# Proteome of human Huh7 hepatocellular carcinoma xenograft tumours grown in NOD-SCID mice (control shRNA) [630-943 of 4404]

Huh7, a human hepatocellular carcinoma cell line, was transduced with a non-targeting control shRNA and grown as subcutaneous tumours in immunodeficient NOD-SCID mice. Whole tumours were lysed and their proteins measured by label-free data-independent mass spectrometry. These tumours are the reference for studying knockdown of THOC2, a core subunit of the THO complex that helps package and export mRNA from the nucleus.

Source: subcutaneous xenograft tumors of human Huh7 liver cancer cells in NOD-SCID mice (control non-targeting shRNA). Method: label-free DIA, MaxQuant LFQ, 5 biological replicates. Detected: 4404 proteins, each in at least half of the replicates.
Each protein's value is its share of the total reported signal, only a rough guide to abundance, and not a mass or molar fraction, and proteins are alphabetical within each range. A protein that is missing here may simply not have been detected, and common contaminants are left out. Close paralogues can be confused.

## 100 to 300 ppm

| gene name | protein id | protein name |
| --- | --- | --- |
| AASDHPPT | Q9NRN7 | L-aminoadipate-semialdehyde dehydrogenase-phosphopantetheinyl transferase |
| ABCE1 | P61221 | ATP-binding cassette sub-family E member 1 |
| ABRACL | Q9P1F3 | Costars family protein ABRACL |
| ACAT2 | Q9BWD1 | Acetyl-CoA acetyltransferase, cytosolic |
| ACTR2 | P61160 | Actin-related protein 2 |
| ADSL | P30566 | Adenylosuccinate lyase |
| AGK | Q53H12 | Acylglycerol kinase, mitochondrial |
| AHSA1 | O95433 | Activator of 90 kDa heat shock protein ATPase homolog 1 |
| AKR1A1 | P14550 | Aldo-keto reductase family 1 member A1 |
| ALDH18A1 | P54886 | Delta-1-pyrroline-5-carboxylate synthase |
| ALDH2 | P05091 | Aldehyde dehydrogenase, mitochondrial |
| ALDH7A1 | P49419 | Alpha-aminoadipic semialdehyde dehydrogenase |
| ALDH9A1 | P49189 | 4-trimethylaminobutyraldehyde dehydrogenase |
| AP1B1 | Q10567 | AP-1 complex subunit beta-1 |
| AP2B1 | P63010 | AP-2 complex subunit beta |
| API5 | Q9BZZ5 | Apoptosis inhibitor 5 |
| APMAP | Q9HDC9 | Adipocyte plasma membrane-associated protein |
| ARCN1 | P48444 | Coatomer subunit delta |
| ARF4 | P18085 | ADP-ribosylation factor 4 |
| ARL8B | Q9NVJ2 | ADP-ribosylation factor-like protein 8B |
| ARPC3 | O15145 | Actin-related protein 2/3 complex subunit 3 |
| ARPC4 | P59998 | Actin-related protein 2/3 complex subunit 4 |
| ATP5F1C | P36542 | ATP synthase F(1) complex subunit gamma, mitochondrial |
| ATP5ME | P56385 | ATP synthase F(0) complex subunit e, mitochondrial |
| ATP5MF | P56134 | ATP synthase F(0) complex subunit f, mitochondrial |
| ATP5MG | O75964 | ATP synthase F(0) complex subunit g, mitochondrial |
| BCCIP | Q9P287 | BRCA2 and CDKN1A-interacting protein |
| BLMH | Q13867 | Bleomycin hydrolase |
| BRIX1 | Q8TDN6 | Ribosome biogenesis protein BRX1 homolog |
| C9orf78 | Q9NZ63 | Splicing factor C9orf78 |
| CAD | P27708 | Multifunctional protein CAD |
| CAP1 | Q01518 | Adenylyl cyclase-associated protein 1 |
| CAPZA1 | P52907 | F-actin-capping protein subunit alpha-1 |
| CAPZA2 | P47755 | F-actin-capping protein subunit alpha-2 |
| CARS2 | Q9HA77 | Probable cysteine--tRNA ligase, mitochondrial |
| CASQ1 | P31415 | Calsequestrin-1 |
| CAT | P04040 | Catalase |
| CBR1 | P16152 | Carbonyl reductase [NADPH] 1 |
| CCDC124 | Q96CT7 | Coiled-coil domain-containing protein 124 |
| CDV3 | Q9UKY7 | Protein CDV3 homolog |
| CISD1 | Q9NZ45 | CDGSH iron-sulfur domain-containing protein 1 |
| CLIC4 | Q9Y696 | Chloride intracellular channel protein 4 |
| CLINT1 | Q14677 | Clathrin interactor 1 |
| CLNS1A | P54105 | Methylosome subunit pICln |
| COL1A2 | P08123 | Collagen alpha-2(I) chain |
| COL5A1 | P20908 | Collagen alpha-1(V) chain |
| COPA | P53621 | Coatomer subunit alpha |
| COPB1 | P53618 | Coatomer subunit beta |
| COPG1 | Q9Y678 | Coatomer subunit gamma-1 |
| COTL1 | Q14019 | Coactosin-like protein |
| COX6A1 | P12074 | Cytochrome c oxidase subunit 6A1, mitochondrial |
| COX6B1 | P14854 | Cytochrome c oxidase subunit 6B1 |
| COX7A2 | P14406 | Cytochrome c oxidase subunit 7A2, mitochondrial |
| CPNE3 | O75131 | Copine-3 |
| CPSF6 | Q16630 | Cleavage and polyadenylation specificity factor subunit 6 |
| CRIP1 | P50238 | Cysteine-rich protein 1 |
| CSNK2A1/CSNK2A3 | P68400 | Casein kinase II subunit alpha |
| CSTF2 | P33240 | Cleavage stimulation factor subunit 2 |
| CTSD | P07339 | Cathepsin D |
| CTTN | Q14247 | Src substrate cortactin |
| CYB5A | P00167 | Cytochrome b5 |
| CYB5B | O43169 | Cytochrome b5 type B |
| DAD1 | P61803 | Dolichyl-diphosphooligosaccharide--protein glycosyltransferase subunit DAD1 |
| DARS2 | Q6PI48 | Aspartate--tRNA ligase, mitochondrial |
| DAZAP1 | Q96EP5 | DAZ-associated protein 1 |
| DDB1 | Q16531 | DNA damage-binding protein 1 |
| DDX11L8 | A8MPP1 | Putative ATP-dependent DNA helicase DDX11-like protein 8 |
| DDX39A | O00148 | ATP-dependent RNA helicase DDX39A |
| DFFA | O00273 | DNA fragmentation factor subunit alpha |
| DKC1 | O60832 | H/ACA ribonucleoprotein complex subunit DKC1 |
| DLST | P36957 | Dihydrolipoyllysine-residue succinyltransferase component of 2-oxoglutarate dehydrogenase complex, mitochondrial |
| DNAJA1 | P31689 | DnaJ homolog subfamily A member 1 |
| DNAJA2 | O60884 | DnaJ homolog subfamily A member 2 |
| DNPH1 | O43598 | 5-hydroxymethyl-dUMP N-hydrolase |
| DPYSL2 | Q16555 | Dihydropyrimidinase-related protein 2 |
| DSTN | P60981 | Destrin |
| DYNC1H1 | Q14204 | Cytoplasmic dynein 1 heavy chain 1 |
| EBP | Q15125 | 3-beta-hydroxysteroid-Delta(8),Delta(7)-isomerase |
| EDF1 | O60869 | Endothelial differentiation-related factor 1 |
| EEA1 | Q15075 | Early endosome antigen 1 |
| EIF2S1 | P05198 | Eukaryotic translation initiation factor 2 subunit 1 |
| EIF3B | P55884 | Eukaryotic translation initiation factor 3 subunit B |
| EIF3C/EIF3CL | Q99613 | Eukaryotic translation initiation factor 3 subunit C |
| EIF3E | P60228 | Eukaryotic translation initiation factor 3 subunit E |
| EIF3I | Q13347 | Eukaryotic translation initiation factor 3 subunit I |
| EIF3L | Q9Y262 | Eukaryotic translation initiation factor 3 subunit L |
| EIF4E | P06730 | Eukaryotic translation initiation factor 4E |
| EIF4G1 | Q04637 | Eukaryotic translation initiation factor 4 gamma 1 |
| ELAVL1 | Q15717 | ELAV-like protein 1 |
| ELOB | Q15370 | Elongin-B |
| EMD | P50402 | Emerin |
| ENAH | Q8N8S7 | Protein enabled homolog |
| ENO2 | P09104 | Gamma-enolase |
| ENO3 | P13929 | Beta-enolase |
| ENSA | O43768 | Alpha-endosulfine |
| EPHX1 | P07099 | Epoxide hydrolase 1 |
| ERLIN2 | O94905 | Erlin-2 |
| ERP29 | P30040 | Endoplasmic reticulum resident protein 29 |
| FABP1 | P07148 | Fatty acid-binding protein, liver |
| FABP4 | P15090 | Fatty acid-binding protein, adipocyte |
| FAM136A | Q96C01 | Protein FAM136A |
| FAM50A | Q14320 | Protein FAM50A |
| FBN1 | P35555 | Fibrillin-1 |
| FKBP3 | Q00688 | Peptidyl-prolyl cis-trans isomerase FKBP3 |
| FN1 | P02751 | Fibronectin |
| GATD3 | P0DPI2 | Glutamine amidotransferase-like class 1 domain-containing protein 3, mitochondrial |
| GCSH | P23434 | Glycine cleavage system H protein, mitochondrial |
| GGH | Q92820 | Gamma-glutamyl hydrolase |
| GLOD4 | Q9HC38 | Glyoxalase domain-containing protein 4 |
| GLRX3 | O76003 | Glutaredoxin-3 |
| GNAI2 | P04899 | Guanine nucleotide-binding protein G(i) subunit alpha-2 |
| GNAS | P63092 | Guanine nucleotide-binding protein G(s) subunit alpha isoforms short |
| GOT1 | P17174 | Aspartate aminotransferase, cytoplasmic |
| GRPEL1 | Q9HAV7 | GrpE protein homolog 1, mitochondrial |
| GRSF1 | Q12849 | G-rich sequence factor 1 |
| GSN | P06396 | Gelsolin |
| GSPT2 | Q8IYD1 | Eukaryotic peptide chain release factor GTP-binding subunit ERF3B |
| GSTO1 | P78417 | Glutathione S-transferase omega-1 |
| GTF2I | P78347 | General transcription factor II-I |
| H1-5 | P16401 | Histone H1.5 |
| HARS1 | P12081 | Histidine--tRNA ligase, cytoplasmic |
| HDGF | P51858 | Hepatoma-derived growth factor |
| HINT2 | Q9BX68 | Adenosine 5'-monophosphoramidase HINT2 |
| HNRNPH3 | P31942 | Heterogeneous nuclear ribonucleoprotein H3 |
| HSPH1 | Q92598 | Heat shock protein 105 kDa |
| HUWE1 | Q7Z6Z7 | E3 ubiquitin-protein ligase HUWE1 |
| HYOU1 | Q9Y4L1 | Hypoxia up-regulated protein 1 |
| HYPK | Q9NX55 | Huntingtin-interacting protein K |
| IDH3A | P50213 | Isocitrate dehydrogenase [NAD] subunit alpha, mitochondrial |
| IPO7 | O95373 | Importin-7 |
| IPO9 | Q96P70 | Importin-9 |
| IQGAP1 | P46940 | Ras GTPase-activating-like protein IQGAP1 |
| IRF2BP2 | Q7Z5L9 | Interferon regulatory factor 2-binding protein 2 |
| JPT1 | Q9UK76 | Jupiter microtubule associated homolog 1 |
| KARS1 | Q15046 | Lysine--tRNA ligase |
| KCTD12 | Q96CX2 | BTB/POZ domain-containing protein KCTD12 |
| KPNA4 | O00629 | Importin subunit alpha-3 |
| KRT8 | P05787 | Keratin, type II cytoskeletal 8 |
| LAMP2 | P13473 | Lysosome-associated membrane glycoprotein 2 |
| LAP3 | P28838 | Cytosol aminopeptidase |
| LARS1 | Q9P2J5 | Leucine--tRNA ligase, cytoplasmic |
| LGALS3 | P17931 | Galectin-3 |
| LGMN | Q99538 | Legumain |
| LMAN2 | Q12907 | Vesicular integral-membrane protein VIP36 |
| LMNB2 | Q03252 | Lamin-B2 |
| LRPPRC | P42704 | Leucine-rich PPR motif-containing protein, mitochondrial |
| LSM3 | P62310 | U6 snRNA-associated Sm-like protein LSm3 |
| LSM4 | Q9Y4Z0 | U6 snRNA-associated Sm-like protein LSm4 |
| LSM5 | Q9Y4Y9 | U6 snRNA-associated Sm-like protein LSm5 |
| LSM8 | O95777 | U6 snRNA-associated Sm-like protein LSm8 |
| LTA4H | P09960 | Leukotriene A-4 hydrolase |
| LUC7L2 | Q9Y383 | Putative RNA-binding protein Luc7-like 2 |
| MAT2A | P31153 | S-adenosylmethionine synthase isoform type-2 |
| MAZ | P56270 | Myc-associated zinc finger protein |
| MCM2 | P49736 | DNA replication licensing factor MCM2 |
| MCM4 | P33991 | DNA replication licensing factor MCM4 |
| MCM5 | P33992 | DNA replication licensing factor MCM5 |
| MCM6 | Q14566 | DNA replication licensing factor MCM6 |
| MCM7 | P33993 | DNA replication licensing factor MCM7 |
| MDC1 | Q14676 | Mediator of DNA damage checkpoint protein 1 |
| MPI | P34949 | Mannose-6-phosphate isomerase |
| MPST | P25325 | 3-mercaptopyruvate sulfurtransferase |
| MTREX | P42285 | Exosome RNA helicase MTR4 |
| MTX1 | Q13505 | Metaxin-1 |
| MTX2 | O75431 | Metaxin-2 |
| MYCBP | Q99417 | c-Myc-binding protein |
| MYH1 | P12882 | Myosin-1 |
| MYH14 | Q7Z406 | Myosin-14 |
| MYH2 | Q9UKX2 | Myosin-2 |
| NANS | Q9NR45 | N-acetylneuraminate-9-phosphate synthase |
| NAP1L4 | Q99733 | Nucleosome assembly protein 1-like 4 |
| NDRG1 | Q92597 | Protein NDRG1 |
| NDUFA4 | O00483 | Cytochrome c oxidase subunit NDUFA4 |
| NDUFA5 | Q16718 | NADH dehydrogenase [ubiquinone] 1 alpha subcomplex subunit 5 |
| NDUFA8 | P51970 | NADH dehydrogenase [ubiquinone] 1 alpha subcomplex subunit 8 |
| NDUFS3 | O75489 | NADH dehydrogenase [ubiquinone] iron-sulfur protein 3, mitochondrial |
| NIPSNAP1 | Q9BPW8 | Protein NipSnap homolog 1 |
| NMT1 | P30419 | Glycylpeptide N-tetradecanoyltransferase 1 |
| NOP56 | O00567 | Nucleolar protein 56 |
| NOP58 | Q9Y2X3 | Nucleolar protein 58 |
| NSF | P46459 | Vesicle-fusing ATPase |
| NUDT5 | Q9UKK9 | ADP-sugar pyrophosphatase |
| NUP62 | P37198 | Nuclear pore glycoprotein p62 |
| NUP93 | Q8N1F7 | Nuclear pore complex protein Nup93 |
| OTUB1 | Q96FW1 | Ubiquitin thioesterase OTUB1 |
| PABPN1 | Q86U42 | Polyadenylate-binding protein 2 |
| PCNP | Q8WW12 | PEST proteolytic signal-containing nuclear protein |
| PDAP1 | Q13442 | 28 kDa heat- and acid-stable phosphoprotein |
| PDHB | P11177 | Pyruvate dehydrogenase E1 component subunit beta, mitochondrial |
| PDLIM1 | O00151 | PDZ and LIM domain protein 1 |
| PDLIM5 | Q96HC4 | PDZ and LIM domain protein 5 |
| PES1 | O00541 | Pescadillo homolog |
| PFDN5 | Q99471 | Prefoldin subunit 5 |
| PFDN6 | O15212 | Prefoldin subunit 6 |
| PGRMC2 | O15173 | Membrane-associated progesterone receptor component 2 |
| PIN1 | Q13526 | Peptidyl-prolyl cis-trans isomerase NIMA-interacting 1 |
| PITPNB | P48739 | Phosphatidylinositol transfer protein beta isoform |
| PMPCB | O75439 | Mitochondrial-processing peptidase subunit beta |
| PNP | P00491 | Purine nucleoside phosphorylase |
| POLR2C | P19387 | DNA-directed RNA polymerase II subunit RPB3 |
| PPA2 | Q9H2U2 | Inorganic pyrophosphatase 2, mitochondrial |
| PPIH | O43447 | Peptidyl-prolyl cis-trans isomerase H |
| PRKAR2A | P13861 | cAMP-dependent protein kinase type II-alpha regulatory subunit |
| PRKDC | P78527 | DNA-dependent protein kinase catalytic subunit |
| PRMT1 | Q99873 | Protein arginine N-methyltransferase 1 |
| PRMT5 | O14744 | Protein arginine N-methyltransferase 5 |
| PRPF8 | Q6P2Q9 | Pre-mRNA-processing-splicing factor 8 |
| PSMA4 | P25789 | Proteasome subunit alpha type-4 |
| PSMB3 | P49720 | Proteasome subunit beta type-3 |
| PSMC3 | P17980 | 26S proteasome regulatory subunit 6A |
| PSMC5 | P62195 | 26S proteasome regulatory subunit 8 |
| PSMC6 | P62333 | 26S proteasome regulatory subunit 10B |
| PSMD10 | O75832 | 26S proteasome non-ATPase regulatory subunit 10 |
| PSMD3 | O43242 | 26S proteasome non-ATPase regulatory subunit 3 |
| PSMD4 | P55036 | 26S proteasome non-ATPase regulatory subunit 4 |
| PSMD7 | P51665 | 26S proteasome non-ATPase regulatory subunit 7 |
| PSME1 | Q06323 | Proteasome activator complex subunit 1 |
| PSME3 | P61289 | Proteasome activator complex subunit 3 |
| PSPC1 | Q8WXF1 | Paraspeckle component 1 |
| PSPH | P78330 | Phosphoserine phosphatase |
| PYCR1 | P32322 | Pyrroline-5-carboxylate reductase 1, mitochondrial |
| PYGB | P11216 | Glycogen phosphorylase, brain form |
| QARS1 | P47897 | Glutamine--tRNA ligase |
| RAB14 | P61106 | Ras-related protein Rab-14 |
| RAB2A | P61019 | Ras-related protein Rab-2A |
| RAB5C | P51148 | Ras-related protein Rab-5C |
| RAB7A | P51149 | Ras-related protein Rab-7a |
| RAC1 | P63000 | Ras-related C3 botulinum toxin substrate 1 |
| RANGAP1 | P46060 | Ran GTPase-activating protein 1 |
| RARS1 | P54136 | Arginine--tRNA ligase, cytoplasmic |
| RBM14 | Q96PK6 | RNA-binding protein 14 |
| RBM34 | P42696 | RNA-binding protein 34 |
| RBM39 | Q14498 | RNA-binding protein 39 |
| RCC2 | Q9P258 | Protein RCC2 |
| RPA2 | P15927 | Replication protein A 32 kDa subunit |
| RPL22L1 | Q6P5R6 | Ribosomal protein eL22-like |
| RRBP1 | Q9P2E9 | Ribosome-binding protein 1 |
| RSL1D1 | O76021 | Ribosomal L1 domain-containing protein 1 |
| RTCB | Q9Y3I0 | RNA-splicing ligase RtcB homolog |
| RTN3 | O95197 | Reticulon-3 |
| SAFB2 | Q14151 | Scaffold attachment factor B2 |
| SDHB | P21912 | Succinate dehydrogenase [ubiquinone] iron-sulfur subunit, mitochondrial |
| SEC31A | O94979 | Protein transport protein Sec31A |
| SEC61G | P60059 | Protein transport protein Sec61 subunit gamma |
| SEPTIN2 | Q15019 | Septin-2 |
| SEPTIN7 | Q16181 | Septin-7 |
| SF3A1 | Q15459 | Splicing factor 3A subunit 1 |
| SF3B1 | O75533 | Splicing factor 3B subunit 1 |
| SF3B2 | Q13435 | Splicing factor 3B subunit 2 |
| SF3B3 | Q15393 | Splicing factor 3B subunit 3 |
| SH3BGRL3 | Q9H299 | SH3 domain-binding glutamic acid-rich-like protein 3 |
| SH3GL1 | Q99961 | Endophilin-A2 |
| SKP1 | P63208 | S-phase kinase-associated protein 1 |
| SLC25A1 | P53007 | Tricarboxylate transport protein, mitochondrial |
| SLC25A11 | Q02978 | Mitochondrial 2-oxoglutarate/malate carrier protein |
| SLC7A5 | Q01650 | Large neutral amino acids transporter small subunit 1 |
| SMAP | O00193 | Small acidic protein |
| SNRNP200 | O75643 | U5 small nuclear ribonucleoprotein 200 kDa helicase |
| SNRPG | P62308 | Small nuclear ribonucleoprotein G |
| SORD | Q00796 | Sorbitol dehydrogenase |
| SPCS2 | Q15005 | Signal peptidase complex subunit 2 |
| SRI | P30626 | Sorcin |
| SRM | P19623 | Spermidine synthase |
| SRSF10 | O75494 | Serine/arginine-rich splicing factor 10 |
| SRSF5 | Q13243 | Serine/arginine-rich splicing factor 5 |
| SSRP1 | Q08945 | FACT complex subunit SSRP1 |
| SUCLG1 | P53597 | Succinate--CoA ligase [ADP/GDP-forming] subunit alpha, mitochondrial |
| SUCLG2 | Q96I99 | Succinate--CoA ligase [GDP-forming] subunit beta, mitochondrial |
| SUGT1 | Q9Y2Z0 | Protein SGT1 homolog |
| SUMO1 | P63165 | Small ubiquitin-related modifier 1 |
| SUPT16H | Q9Y5B9 | FACT complex subunit SPT16 |
| TARS1 | P26639 | Threonine--tRNA ligase 1, cytoplasmic |
| TCOF1 | Q13428 | Treacle protein |
| TECR | Q9NZ01 | Very-long-chain enoyl-CoA reductase |
| TFAM | Q00059 | Transcription factor A, mitochondrial |
| TFG | Q92734 | Protein TFG |
| THOP1 | P52888 | Thimet oligopeptidase |
| THRAP3 | Q9Y2W1 | Thyroid hormone receptor-associated protein 3 |
| TIMM8A | O60220 | Mitochondrial import inner membrane translocase subunit Tim8 A |
| TMED10 | P49755 | Transmembrane emp24 domain-containing protein 10 |
| TMED2 | Q15363 | Transmembrane emp24 domain-containing protein 2 |
| TMED9 | Q9BVK6 | Transmembrane emp24 domain-containing protein 9 |
| TMX1 | Q9H3N1 | Thioredoxin-related transmembrane protein 1 |
| TNPO1 | Q92973 | Transportin-1 |
| TOMM22 | Q9NS69 | Mitochondrial import receptor subunit TOM22 homolog |
| TOMM5 | Q8N4H5 | Mitochondrial import receptor subunit TOM5 homolog |
| TOMM70 | O94826 | Mitochondrial import receptor subunit TOM70 |
| TOP1 | P11387 | DNA topoisomerase 1 |
| TPM2 | P07951 | Tropomyosin beta chain |
| TPP1 | O14773 | Tripeptidyl-peptidase 1 |
| TRA2B | P62995 | Transformer-2 protein homolog beta |
| TSN | Q15631 | Translin |
| TTLL12 | Q14166 | Tubulin--tyrosine ligase-like protein 12 |
| TUBB6 | Q9BUF5 | Tubulin beta-6 chain |
| TXNDC17 | Q9BRA2 | Thioredoxin domain-containing protein 17 |
| TXNL1 | O43396 | Thioredoxin-like protein 1 |
| TXNRD1 | Q16881 | Thioredoxin reductase 1, cytoplasmic |
| UBA2 | Q9UBT2 | SUMO-activating enzyme subunit 2 |
| UBAP2L | Q14157 | Ubiquitin-associated protein 2-like |
| UBE2D3 | P61077 | Ubiquitin-conjugating enzyme E2 D3 |
| UBE2M | P61081 | NEDD8-conjugating enzyme Ubc12 |
| UCHL3 | P15374 | Ubiquitin carboxyl-terminal hydrolase isozyme L3 |
| UFM1 | P61960 | Ubiquitin-fold modifier 1 |
| UQCR10 | Q9UDW1 | Cytochrome b-c1 complex subunit 9 |
| UQCRB | P14927 | Cytochrome b-c1 complex subunit 7 |
| UQCRFS1 | P47985 | Cytochrome b-c1 complex subunit Rieske, mitochondrial |
| VAPA | Q9P0L0 | Vesicle-associated membrane protein-associated protein A |
| VAT1 | Q99536 | Synaptic vesicle membrane protein VAT-1 homolog |
| VPS13A | Q96RL7 | Intermembrane lipid transfer protein VPS13A |
| VPS29 | Q9UBQ0 | Vacuolar protein sorting-associated protein 29 |
| WARS1 | P23381 | Tryptophan--tRNA ligase, cytoplasmic |
| WDR1 | O75083 | WD repeat-containing protein 1 |
| WDR77 | Q9BQA1 | Methylosome protein WDR77 |
| ZNF207 | O43670 | BUB3-interacting and GLEBS motif-containing protein ZNF207 |